Proteins in commercial soy milk beverages (Glycine max)

Fifteen commercial soy-based milk drinks from different manufacturers were bought at supermarkets, and their proteins were precipitated, digested and identified by mass spectrometry. Soy milk is an aqueous extract of ground soybean seeds. Its protein mainly comes from seed storage globulins, glycinin (11S) and beta-conglycinin (7S), which the seed lays down as a nitrogen reserve. Here the products are pooled to describe what soy milk contains in general.

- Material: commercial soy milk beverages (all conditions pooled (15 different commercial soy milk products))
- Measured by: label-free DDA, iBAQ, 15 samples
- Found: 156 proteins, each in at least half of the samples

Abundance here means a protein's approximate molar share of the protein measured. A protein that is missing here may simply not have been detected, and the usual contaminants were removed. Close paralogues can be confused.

KTI3 (Trypsin inhibitor A): 110000 ppm; CG-3/CG-2 (Beta-conglycinin alpha subunit 1): 100000 ppm; GY1 (Glycinin G1): 88000 ppm; GY2 (Glycinin G2): 76000 ppm; CG-4 (Beta-conglycinin beta subunit 2): 70000 ppm; CG-1 (Beta-conglycinin alpha' subunit): 65000 ppm; P29531 (P24 oleosin isoform B): 54000 ppm; P29530 (P24 oleosin isoform A): 53000 ppm; GY4 (Glycinin G4): 41000 ppm; GY3 (Glycinin G3): 40000 ppm; GLYMA_13G123500 (Cupin type-1 domain-containing protein): 37000 ppm; GLYMA_09G185500 (Dehydrin): 28000 ppm; KTI1 (Kunitz-type trypsin inhibitor KTI1): 22000 ppm; GLYMA_06G078700 (Oleosin): 14000 ppm; P19594 (2S seed storage albumin protein): 14000 ppm; P01064 (Bowman-Birk type proteinase inhibitor D-II): 11000 ppm; GLYMA_10G028300 (Cupin type-1 domain-containing protein): 9500 ppm.
PM31 (Seed maturation protein PM31): 9000 ppm; LOC100786618 (Late embryogenesis abundant protein ECP63-like domain-containing protein): 9000 ppm; LE1 (Lectin): 8000 ppm; SLE2 (Protein SLE2): 7200 ppm; GLYMA_10G246500 (Cupin type-1 domain-containing protein): 7000 ppm; MAT1 (Maturation protein): 6900 ppm; SBP (Sucrose-binding protein): 6500 ppm; MP2 (Late embryongenesis abundant protein): 6400 ppm; PM30 (Seed maturation protein PM30): 5500 ppm; GLYMA_20G147600 (Seed maturation protein PM25): 5100 ppm; SLE3 (Protein SLE3): 5100 ppm; GLYMA_02G145700 (Cupin type-1 domain-containing protein): 4800 ppm; GLYMA_20G196600 (Oleosin 1): 4600 ppm; LOC100306353 (Oleosin): 4400 ppm; GLYMA_10G247500 (SMP domain-containing protein): 3800 ppm; Q8RVH5 (Basic 7S globulin 2): 3700 ppm; P22895 (P34 probable thiol protease): 3600 ppm.
LOC100500475 (SHSP domain-containing protein): 3300 ppm; BG (Basic 7S globulin): 3000 ppm; PM41 (Seed maturation protein PM41): 2900 ppm; LOC100798239 (Uncharacterized protein): 2900 ppm; SLE1 (Protein SLE1): 2800 ppm; PR-10 (Stress-induced protein SAM22): 2600 ppm; PGMPM10 (51 kDa seed maturation protein): 2500 ppm; SBP65 (Seed biotin-containing protein SBP65): 2300 ppm; LOX1.3 (Seed linoleate 9S-lipoxygenase-3): 1900 ppm; LOC100500307 (Uncharacterized protein): 1700 ppm; LOC732637 (Lea protein): 1500 ppm; LOC100809384 (Uncharacterized protein): 1400 ppm; LOC100809281 (SMP domain-containing protein): 1400 ppm; LOC100306653 (Uncharacterized protein): 1300 ppm; LOX1.1 (Seed linoleate 13S-lipoxygenase-1): 1300 ppm; GLYMA_10G155300 (Uncharacterized protein): 1300 ppm; GLYMA_13G035200 (alcohol dehydrogenase): 1200 ppm.
pGmPM18 (35 kDa seed maturation protein): 1200 ppm; PM22 (Seed maturation protein PM22): 1200 ppm; PM28 (Seed maturation protein PM28): 1100 ppm; I1LKD3 (Uncharacterized protein): 1100 ppm; gGmpm9 (Maturation protein): 1000 ppm; Gm (Protein disulfide-isomerase): 1000 ppm; C6T9Z5 (Formate dehydrogenase, mitochondrial): 1000 ppm; GLYMA_20G233000 (Seed maturation protein PM34): 980 ppm; LOC100813859 (Nodulin-related protein 1): 960 ppm; GmPM12 (Dehydrin): 930 ppm; GLYMA_10G189900 (EF-hand domain-containing protein): 920 ppm; C6T4R9 (Ubiquitin-like domain-containing protein): 880 ppm; HSP18.5-C/HSP17.5-M/HSP17.3-B (18.5 kDa class I heat shock protein): 870 ppm; KTI2 (Kunitz-type trypsin inhibitor KTI2): 860 ppm; GLYMA_07G115900 (Nucleoside diphosphate kinase 1): 830 ppm; LOC100788687 (Protein disulfide-isomerase): 760 ppm; LOC100779969 (SHSP domain-containing protein): 760 ppm.
GLYMA_20G164700 (Acidic endochitinase): 690 ppm; GLYMA_13G237700 (Maturation protein pPM32): 660 ppm; I1LHP6 (Cupin type-1 domain-containing protein): 600 ppm; GMPM1 (18 kDa seed maturation protein): 560 ppm; GLYMA_15G119700 (Hydrophobic seed protein): 550 ppm; GLYMA_11G153800 (Annexin): 550 ppm; GLYMA_06G283900 (Seed biotin-containing protein SBP65): 510 ppm; LOC100808941 (Uncharacterized protein): 500 ppm; LOX1.2 (Seed linoleate 9S-lipoxygenase-2): 480 ppm; GAPC1 (Glyceraldehyde-3-phosphate dehydrogenase): 470 ppm; LOC100796543 (RRM domain-containing protein): 470 ppm; LOC100805754 (Gamma-interferon-inducible lysosomal thiol reductase): 460 ppm; SOD1 (Superoxide dismutase [Cu-Zn]): 440 ppm; GLYMA_06G019000 (Uncharacterized protein): 440 ppm; C6SWE0 (Glutaredoxin-dependent peroxiredoxin): 440 ppm; GLYMA_11G024100 (Glutathione peroxidase): 420 ppm; BMY1 (Beta-amylase): 410 ppm.
C6TN36 (Glyceraldehyde-3-phosphate dehydrogenase): 390 ppm; A0A0R0ESZ8 (Elongation factor 1-alpha): 370 ppm; I1KRJ7 (Peroxiredoxin): 370 ppm; TENA_E (Probable bifunctional TENA-E protein): 370 ppm; LOC100794783 (Oleosin): 360 ppm; LOC547892 (Napin-type 2S albumin 1): 360 ppm; LOC100804300 (UspA domain-containing protein): 340 ppm; LOC100779390 (Dehydrin): 340 ppm; I1LZ47 (60S ribosomal protein L12): 330 ppm; I1K198 (Oleosin): 320 ppm; Cyp1 (Peptidyl-prolyl cis-trans isomerase 1): 310 ppm; C6TFP9 (Non-specific lipid-transfer protein): 310 ppm; PM21 (Seed maturation protein PM21): 280 ppm; CYP2 (Peptidyl-prolyl cis-trans isomerase 2): 270 ppm; LOC100777195 (Inhibitor I9 domain-containing protein): 250 ppm; CAM-2 (Calmodulin-2): 250 ppm; A0A0R4J364 (Alcohol dehydrogenase 1): 240 ppm.
LOC100795875 (Uncharacterized protein): 230 ppm; GLYMA_14G189400 (Fructose-bisphosphate aldolase): 230 ppm; GLYMA_06G150100 (Actin): 200 ppm; I1MIA8 (EF-hand domain-containing protein): 160 ppm; PM39 (Low-temperature-induced 65 kDa protein): 160 ppm; LOC100801440 (Low-temperature-induced 65 kDa protein): 150 ppm; C6ZHS4 (Eukaryotic translation initiation factor 5A): 150 ppm; GLYMA_13G189500 (Cysteine proteinase inhibitor): 150 ppm; Ep (Peroxidase): 150 ppm; C6TGA6 (60S acidic ribosomal protein P0): 140 ppm; GLYMA_11G252800 (DUF1264 domain-containing protein): 130 ppm; GLYMA_13G300300 (Small ribosomal subunit protein uS7 domain-containing protein): 130 ppm; LOC100306609 (WBb98N11.9 protein): 120 ppm; GLYMA_15G095300 (40S ribosomal protein S14): 110 ppm; GLYMA_05G219400 (ER-binding immunoglobulin protein BiP4): 110 ppm; LOC100787615 (Dehydrin): 110 ppm; GLYMA_06G135800 (60S acidic ribosomal protein P1): 110 ppm.
C6TAW2 (40S ribosomal protein S24): 100 ppm; GLYMA_13G267900 (Gamma-glutamyl hydrolase): 97 ppm; GLYMA_18G024600 (Ferritin-4, chloroplastic): 90 ppm; HSP70 (Heat shock 70 kDa protein): 86 ppm; I1LB53 (Calreticulin): 85 ppm; A0A0R0G6T3 (Triose-phosphate isomerase): 78 ppm; LOC102660092 (Dehydrin): 76 ppm; LOC100776469 (Oleosin): 70 ppm; GLYMA_18G157800 (Uncharacterized protein): 70 ppm; C6T871 (Uncharacterized protein): 70 ppm; I1JMZ4 (NAC-A/B domain-containing protein): 70 ppm; IFR2 (Isoflavone reductase homolog 2): 68 ppm; GLYMA_06G011000 (40S ribosomal protein S25): 68 ppm; A0A0R0IRH4 (Phosphoglycerate kinase): 68 ppm; LOC100305847 (Uncharacterized protein): 66 ppm; KTI-2 (Kunitz trypsin protease inhibitor): 65 ppm; I1J7G5 (Phosphatidylethanolamine-binding protein): 64 ppm.
I1NJ59 (DHAR class glutathione S-transferase): 62 ppm; I1JM67 (Peptidylprolyl isomerase): 57 ppm; I1LK73 (50S ribosomal protein L23, chloroplastic): 55 ppm; LOC100499761 (Uncharacterized protein): 54 ppm; I1M786 (Translation elongation factor EF1B beta/delta subunit guanine nucleotide exchange domain-containing protein): 51 ppm; Mdh1 (Malate dehydrogenase): 50 ppm; LOC100527742 (Trypsin inhibitor 26 kDa isoform): 49 ppm; H2D5S3 (Malate dehydrogenase): 44 ppm; I1K5K3 (Small ribosomal subunit protein uS5): 41 ppm; C6SZF9 (Large ribosomal subunit protein uL6 N-terminal domain-containing protein): 35 ppm; I1N675 (Uncharacterized protein): 30 ppm; GLYMA_19G190900 (phosphopyruvate hydratase): 22 ppm; LOC100790112 (UTP--glucose-1-phosphate uridylyltransferase): 20 ppm; Q71EW8 (Methionine synthase): 19 ppm; Q9FQ95 (In2-1 protein): 19 ppm; I1NFS4 (ATP synthase subunit beta): 17 ppm; SODB (Superoxide dismutase [Fe], chloroplastic): 13 ppm.
HSP90-2 (HSP90-2): 12 ppm; GLYMA_02G019600 (Uncharacterized protein): 5.7 ppm; GF14B (14-3-3-like protein B): 4.8 ppm.

The list is led by classic soybean seed proteins: Kunitz trypsin inhibitor A, the beta-conglycinin alpha, alpha' and beta subunits, glycinins G1 to G4, and the oil-body oleosins. Further down come Bowman-Birk protease inhibitor, lectin, dehydrins and many late embryogenesis abundant and seed maturation proteins, which reflects the dry seed the drinks are made from. Values are molar shares of the identified protein, not absolute amounts. These are heat-processed retail products that may differ in recipe, so levels can partly reflect manufacturing as well as the bean.